orc1 – Origin recognition complex subunit 1, Danio rerio

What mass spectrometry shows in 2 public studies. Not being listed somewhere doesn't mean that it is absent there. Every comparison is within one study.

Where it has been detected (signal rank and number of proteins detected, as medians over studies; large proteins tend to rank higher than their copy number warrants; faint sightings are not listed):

* embryo  no. 1200 of 3800 (1 study)
* PAC2 cells  no. 2800 of 6400 (1 study)

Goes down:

* zebrafish PAC2 embryonic cell line cultured cells | day 18 (early stationary phase) vs day 7 (mid-exponential phase) | 1.6-fold (n=3)